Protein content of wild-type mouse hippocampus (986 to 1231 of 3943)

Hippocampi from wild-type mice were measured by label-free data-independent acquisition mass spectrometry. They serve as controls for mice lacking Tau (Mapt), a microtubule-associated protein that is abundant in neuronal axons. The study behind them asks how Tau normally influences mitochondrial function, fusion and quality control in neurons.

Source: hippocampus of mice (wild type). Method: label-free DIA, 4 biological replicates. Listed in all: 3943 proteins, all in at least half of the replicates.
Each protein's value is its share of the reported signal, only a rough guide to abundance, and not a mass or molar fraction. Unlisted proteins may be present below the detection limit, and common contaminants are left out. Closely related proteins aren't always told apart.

Rank	Gene name	Protein	Abundance (ppm)	Seen in
986	Madd	MAP kinase-activating death domain protein	110	4/4
987	Akr1e2	1,5-anhydro-D-fructose reductase	110	4/4
988	Cul2	Cullin-2	110	4/4
989	Adap1	ArfGAP with dual PH domains 1	110	4/4
990	Slc25a4	ADP/ATP translocase 1	110	4/4
991	Farsb	Phenylalanine--tRNA ligase beta subunit	110	4/4
992	Anxa11	Annexin A11	110	4/4
993	Bzw1	eIF5-mimic protein 2	110	4/4
994	Acsbg1	Long-chain-fatty-acid--CoA ligase ACSBG1	110	4/4
995	Eea1	Early endosome antigen 1	110	4/4
996	Gas7	Growth arrest-specific protein 7	110	4/4
997	Aldh9a1	4-trimethylaminobutyraldehyde dehydrogenase	110	4/4
998	Srsf3	Serine/arginine-rich splicing factor 3	110	4/4
999	Prmt1	Protein arginine N-methyltransferase 1	110	4/4
1000	Napa	Alpha-soluble NSF attachment protein	110	4/4
1001	Gclc	Glutamate--cysteine ligase catalytic subunit	110	4/4
1002	Sirpa	Tyrosine-protein phosphatase non-receptor type substrate 1	110	4/4
1003	Pdxp	Chronophin	110	4/4
1004	Acsf2	Medium-chain acyl-CoA ligase ACSF2, mitochondrial	110	4/4
1005	Smap2	Stromal membrane-associated protein 2	110	4/4
1006	Cops6	COP9 signalosome complex subunit 6	110	4/4
1007	Prepl	Prolyl endopeptidase-like	110	4/4
1008	Mtmr2	Phosphatidylinositol-3,5-bisphosphate 3-phosphatase MTMR2	110	4/4
1009	Ndrg4	Protein NDRG4	110	4/4
1010	Ehd1	EH domain-containing protein 1	110	4/4
1011	Slc17a6	Vesicular glutamate transporter 2	110	4/4
1012	Trim28	Transcription intermediary factor 1-beta	110	4/4
1013	Git1	ARF GTPase-activating protein GIT1	110	4/4
1014	Nmt1	Glycylpeptide N-tetradecanoyltransferase 1	110	4/4
1015	Pnp	Purine nucleoside phosphorylase	110	4/4
1016	Bphl	Serine hydrolase BPHL	110	4/4
1017	Ksr1	Kinase suppressor of Ras 1	110	4/4
1018	Cops4	COP9 signalosome complex subunit 4	110	4/4
1019	Cpe	Carboxypeptidase E	110	4/4
1020	Bcat1	Branched-chain-amino-acid aminotransferase, cytosolic	110	4/4
1021	Psmd7	26S proteasome non-ATPase regulatory subunit 7	110	4/4
1022	Lcmt1	Leucine carboxyl methyltransferase 1	110	4/4
1023	Arl8b	ADP-ribosylation factor-like protein 8B	110	4/4
1024	Gclm	Glutamate--cysteine ligase regulatory subunit	110	4/4
1025	Nptx1	Neuronal pentraxin-1	110	4/4
1026	Eif3c	Eukaryotic translation initiation factor 3 subunit C	110	4/4
1027	Anxa2	Annexin A2	110	4/4
1028	Prr36	Proline rich 36	100	4/4
1029	Rabgef1	Rab5 GDP/GTP exchange factor	100	4/4
1030	Arf3	ADP-ribosylation factor 3	100	4/4
1031	Aimp1	Aminoacyl tRNA synthase complex-interacting multifunctional protein 1	100	4/4
1032	Rps12	Small ribosomal subunit protein eS12	100	4/4
1033	Snrpg	Small nuclear ribonucleoprotein G	100	4/4
1034	Isyna1	Inositol-3-phosphate synthase 1	100	4/4
1035	Fga	Fibrinogen alpha chain	100	4/4
1036	Huwe1	E3 ubiquitin-protein ligase HUWE1	100	4/4
1037	Twf2	Twinfilin-2	100	4/4
1038	Dcaf11	DDB1- and CUL4-associated factor 11	100	3/4
1039	Rps25	Small ribosomal subunit protein eS25	100	4/4
1040	Xpo1	Exportin-1	100	4/4
1041	Cox7c	Cytochrome c oxidase subunit 7C, mitochondrial	100	4/4
1042	Actr1b	Beta-centractin	100	4/4
1043	Nedd8	Ubiquitin-like protein NEDD8	100	4/4
1044	Brsk2	Serine/threonine-protein kinase BRSK2	100	4/4
1045	Adprs	ADP-ribosylhydrolase ARH3	100	4/4
1046	Mtcl3	Microtubule cross-linking factor 3	100	4/4
1047	Znf207	BUB3-interacting and GLEBS motif-containing protein ZNF207	100	4/4
1048	Btf3	Transcription factor BTF3	100	4/4
1049	Rbx1	E3 ubiquitin-protein ligase RBX1	100	4/4
1050	Srrm2	Serine/arginine repetitive matrix protein 2	100	4/4
1051	Cryl1	Lambda-crystallin homolog	100	4/4
1052	Kif1a	Kinesin-like protein KIF1A	100	4/4
1053	Kif5b	Kinesin-1 heavy chain	100	4/4
1054	Gosr1	Golgi SNAP receptor complex member 1	100	3/4
1055	Gprin1	G protein-regulated inducer of neurite outgrowth 1	100	4/4
1056	Gltp	Glycolipid transfer protein	99	4/4
1057	Rpl10	Large ribosomal subunit protein uL16	99	4/4
1058	Ankmy2	Ankyrin repeat and MYND domain-containing protein 2	99	4/4
1059	Eif5	Eukaryotic translation initiation factor 5	99	4/4
1060	Adss1	Adenylosuccinate synthetase isozyme 1	99	4/4
1061	Sdhb	Succinate dehydrogenase [ubiquinone] iron-sulfur subunit, mitochondrial	99	4/4
1062	Necab1	N-terminal EF-hand calcium-binding protein 1	99	4/4
1063	Btf3l4	Transcription factor BTF3 homolog 4	99	4/4
1064	Usp9x	Ubiquitin carboxyl-terminal hydrolase 9X	99	4/4
1065	Fkbp2	Peptidyl-prolyl cis-trans isomerase FKBP2	98	4/4
1066	Tom1l2	TOM1-like protein 2	98	4/4
1067	Aco1	Cytoplasmic aconitate hydratase	98	4/4
1068	Cul5	Cullin-5	98	4/4
1069	Snd1	Staphylococcal nuclease domain-containing protein 1	98	4/4
1070	Rps3a	Small ribosomal subunit protein eS1	98	4/4
1071	Rasgrp2	RAS guanyl-releasing protein 2	98	4/4
1072	Ptn	Pleiotrophin	97	4/4
1073	Dctn4	Dynactin subunit 4	97	4/4
1074	Kif2a	Kinesin-like protein KIF2A	97	4/4
1075	Pi4ka	Phosphatidylinositol 4-kinase alpha	97	4/4
1076	Appl1	DCC-interacting protein 13-alpha	97	4/4
1077	Arcn1	Coatomer subunit delta	97	4/4
1078	Pgm3	Phosphoacetylglucosamine mutase	96	4/4
1079	Pspc1	Paraspeckle component 1	96	4/4
1080	Homer1	Homer protein homolog 1	96	4/4
1081	Dnpep	Aspartyl aminopeptidase	96	4/4
1082	Blvra	Biliverdin reductase A	96	4/4
1083	Snrpa	U1 small nuclear ribonucleoprotein A	96	4/4
1084	Ppt1	Palmitoyl-protein thioesterase 1	95	4/4
1085	Snap47	Synaptosomal-associated protein 47	95	4/4
1086	Gdap1	Ganglioside-induced differentiation-associated protein 1	94	4/4
1087	Rbm14	RNA-binding protein 14	94	4/4
1088	Rabgap1	Rab GTPase-activating protein 1	94	4/4
1089	Dpp3	Dipeptidyl peptidase 3	94	4/4
1090	Hmgcs1	Hydroxymethylglutaryl-CoA synthase, cytoplasmic	94	4/4
1091	Coro2b	Coronin-2B	94	4/4
1092	Hpca	Neuron-specific calcium-binding protein hippocalcin	94	4/4
1093	Synpr	Synaptoporin	94	4/4
1094	Rab5b	Ras-related protein Rab-5B	93	4/4
1095	Ppp1r12a	Protein phosphatase 1 regulatory subunit 12A	93	4/4
1096	Rad23a	UV excision repair protein RAD23 homolog A	93	4/4
1097	Ufd1	Ubiquitin recognition factor in ER-associated degradation protein 1	93	4/4
1098	Atl1	Atlastin-1	93	4/4
1099	Decr1	2,4-dienoyl-CoA reductase [(3E)-enoyl-CoA-producing], mitochondrial	93	4/4
1100	Cmpk2	UMP-CMP kinase 2, mitochondrial	93	4/4
1101	Agap3	Arf-GAP with GTPase, ANK repeat and PH domain-containing protein 3	93	4/4
1102	Hyou1	Hypoxia up-regulated protein 1	92	4/4
1103	Pitpnm2	Membrane-associated phosphatidylinositol transfer protein 2	92	4/4
1104	Pepd	Xaa-Pro dipeptidase	92	4/4
1105	Clip2	CAP-Gly domain-containing linker protein 2	92	4/4
1106	Hdgf	Hepatoma-derived growth factor	92	4/4
1107	Arhgef7	Rho guanine nucleotide exchange factor 7	92	4/4
1108	Nefm	Neurofilament medium polypeptide	92	4/4
1109	Hapln4	Hyaluronan and proteoglycan link protein 4	92	4/4
1110	Cul4a	Cullin-4A	92	4/4
1111	Ube2z	Ubiquitin-conjugating enzyme E2 Z	92	4/4
1112	Dtna	Dystrobrevin alpha	92	4/4
1113	Vdac2	Non-selective voltage-gated ion channel VDAC2	92	4/4
1114	Ganab	Neutral alpha-glucosidase AB	91	4/4
1115	Agap2	Arf-GAP with GTPase, ANK repeat and PH domain-containing protein 2	91	4/4
1116	Rps27l	Small ribosomal subunit protein eS27-like	91	4/4
1117	Tagln	Transgelin	91	4/4
1118	Iqgap2	Ras GTPase-activating-like protein IQGAP2	91	4/4
1119	Lancl2	LanC-like protein 2	91	4/4
1120	Cttnbp2	Cortactin-binding protein 2	91	4/4
1121	Rps16	Small ribosomal subunit protein uS9	90	4/4
1122	Hexb	Beta-hexosaminidase subunit beta	90	4/4
1123	Itsn1	Intersectin-1	90	4/4
1124	Tcea1	Transcription elongation factor A protein 1	90	4/4
1125	Rab5c	Ras-related protein Rab-5C	90	4/4
1126	Eif4g1	Eukaryotic translation initiation factor 4 gamma 1	90	4/4
1127	Cnn3	Calponin-3	90	4/4
1128	Eif3l	Eukaryotic translation initiation factor 3 subunit L	90	4/4
1129	Sar1b	Small COPII coat GTPase SAR1B	89	4/4
1130	Lsm12	Protein LSM12	89	4/4
1131	Crat	Carnitine O-acetyltransferase	89	4/4
1132	Cpne1	Copine-1	89	4/4
1133	Rpl23a	Large ribosomal subunit protein uL23	89	4/4
1134	Wdr44	WD repeat-containing protein 44	89	4/4
1135	Plaa	Phospholipase A-2-activating protein	89	4/4
1136	Acadm	Medium-chain specific acyl-CoA dehydrogenase, mitochondrial	89	4/4
1137	Vat1	Synaptic vesicle membrane protein VAT-1 homolog	89	4/4
1138	Fam169a	Soluble lamin-associated protein of 75 kDa	88	4/4
1139	Anxa3	Annexin A3	88	4/4
1140	Rabggta	Geranylgeranyl transferase type-2 subunit alpha	88	4/4
1141	Por	NADPH--cytochrome P450 reductase	88	4/4
1142	Hpx	Hemopexin	88	4/4
1143	Sh3glb1	Endophilin-B1	88	4/4
1144	Mbnl2	Muscleblind-like protein 2	88	4/4
1145	Prrc2c	Protein PRRC2C	88	4/4
1146	Stam	Signal transducing adapter molecule 1	88	4/4
1147	Naa15	N-alpha-acetyltransferase 15, NatA auxiliary subunit	87	4/4
1148	Rpl29	Large ribosomal subunit protein eL29	87	4/4
1149	Ptbp2	Polypyrimidine tract-binding protein 2	87	4/4
1150	Dync1i2	Cytoplasmic dynein 1 intermediate chain 2	87	4/4
1151	Wdr13	WD repeat-containing protein 13	87	4/4
1152	Gyg1	Glycogenin-1	86	4/4
1153	Pycr3	Pyrroline-5-carboxylate reductase 3	86	4/4
1154	Gnai2	Guanine nucleotide-binding protein G(i) subunit alpha-2	86	4/4
1155	Hspa1l	Heat shock 70 kDa protein 1-like	86	4/4
1156	Pmm1	Phosphomannomutase 1	86	4/4
1157	Rab3gap1	Rab3 GTPase-activating protein catalytic subunit	86	4/4
1158	Ssb	Lupus La protein homolog	86	4/4
1159	Rab21	Ras-related protein Rab-21	86	4/4
1160	Vps26a	Vacuolar protein sorting-associated protein 26A	86	4/4
1161	Hdlbp	Vigilin	86	4/4
1162	Tfg	TFG protein	86	4/4
1163	Pin1	Peptidyl-prolyl cis-trans isomerase NIMA-interacting 1	86	4/4
1164	Ppp6c	Serine/threonine-protein phosphatase 6 catalytic subunit	86	4/4
1165	Pgam2	Phosphoglycerate mutase 2	86	4/4
1166	Mrtfb	Myocardin-related transcription factor B	86	4/4
1167	Ncald	Neurocalcin-delta	86	4/4
1168	Nudt21	Cleavage and polyadenylation specificity factor subunit 5	86	4/4
1169	Ampd2	AMP deaminase 2	86	4/4
1170	Rps21	Small ribosomal subunit protein eS21	86	4/4
1171	Csnk2a1	Casein kinase II subunit alpha	85	4/4
1172	Acap2	Arf-GAP with coiled-coil, ANK repeat and PH domain-containing protein 2	85	4/4
1173	Hmga1	High mobility group protein HMG-I/HMG-Y	85	4/4
1174	Coro7	Coronin-7	85	4/4
1175	Klc2	Kinesin light chain 2	85	4/4
1176	Hook3	Protein Hook homolog 3	85	4/4
1177	Myh9	Myosin-9	85	4/4
1178	Selenbp1	Methanethiol oxidase	84	4/4
1179	Wdr37	WD repeat-containing protein 37	84	4/4
1180	Ptms	Parathymosin	84	4/4
1181	Vps26b	Vacuolar protein sorting-associated protein 26B	84	4/4
1182	Ppm1b	Protein phosphatase 1B	84	4/4
1183	Txnrd1	Thioredoxin reductase 1, cytoplasmic	84	4/4
1184	Fgg	Fibrinogen gamma chain	84	4/4
1185	Pcca	Propionyl-CoA carboxylase alpha chain, mitochondrial	84	4/4
1186	Psmd13	26S proteasome non-ATPase regulatory subunit 13	84	4/4
1187	Sec23ip	SEC23-interacting protein	84	4/4
1188	Rabl6	Rab-like protein 6	84	4/4
1189	Aspa	Aspartoacylase	84	4/4
1190	Sec23a	Protein transport protein Sec23A	84	4/4
1191	Eipr1	EARP and GARP complex-interacting protein 1	84	4/4
1192	Ralgapa1	Ral GTPase-activating protein subunit alpha-1	83	4/4
1193	Adprh	ADP-ribosylhydrolase ARH1	83	4/4
1194	Psph	Phosphoserine phosphatase	83	4/4
1195	Tecr	Very-long-chain enoyl-CoA reductase	83	4/4
1196	Trappc10	Trafficking protein particle complex subunit 10	83	4/4
1197	Arpin	Arpin	83	4/4
1198	Myo18a	Unconventional myosin-XVIIIa	83	4/4
1199	Strn	Striatin	83	4/4
1200	Inpp1	Inositol polyphosphate 1-phosphatase	83	4/4
1201	C1qb	Complement C1q subcomponent subunit B	83	4/4
1202	Ngef	Ephexin-1	82	4/4
1203	Srgap3	SLIT-ROBO Rho GTPase-activating protein 3	82	4/4
1204	Tmem30a	Cell cycle control protein 50A	82	4/4
1205	Osbp	Oxysterol-binding protein 1	82	4/4
1206	Nova2	RNA-binding protein Nova-2	82	4/4
1207	Gstz1	Maleylacetoacetate isomerase	81	4/4
1208	Dgkg	Diacylglycerol kinase gamma	81	4/4
1209	Cdc42bpb	Serine/threonine-protein kinase MRCK beta	81	4/4
1210	Dhdh	Trans-1,2-dihydrobenzene-1,2-diol dehydrogenase	81	4/4
1211	Thumpd1	THUMP domain-containing protein 1	81	4/4
1212	Rcc2	Protein RCC2	81	4/4
1213	Gsn	Gelsolin	81	4/4
1214	Tma7	Translation machinery-associated protein 7	81	4/4
1215	Rpl31	Large ribosomal subunit protein eL31	81	4/4
1216	H2ac4/H2ac6/H2ac7/…	Histone H2A type 1-B	81	4/4
1217	Ddx19a	ATP-dependent RNA helicase DDX19A	81	4/4
1218	Rpl22	Large ribosomal subunit protein eL22	80	4/4
1219	Chmp4b	Charged multivesicular body protein 4b	80	4/4
1220	Rgs6	Regulator of G-protein signaling 6	80	4/4
1221	Tiprl	TIP41-like protein	80	4/4
1222	Snrnp70	U1 small nuclear ribonucleoprotein 70 kDa	80	4/4
1223	Get3	ATPase GET3	80	4/4
1224	Plec	Plectin	80	4/4
1225	Acaa1a	3-ketoacyl-CoA thiolase A, peroxisomal	80	4/4
1226	Cul1	Cullin-1	80	4/4
1227	Etf1	Eukaryotic peptide chain release factor subunit 1	80	4/4
1228	Fnbp1	Formin-binding protein 1	80	4/4
1229	Iars2	Isoleucine--tRNA ligase, mitochondrial	80	4/4
1230	Ap1m1	AP-1 complex subunit mu-1	80	4/4
1231	Ubap2l	Ubiquitin-associated protein 2-like	80	4/4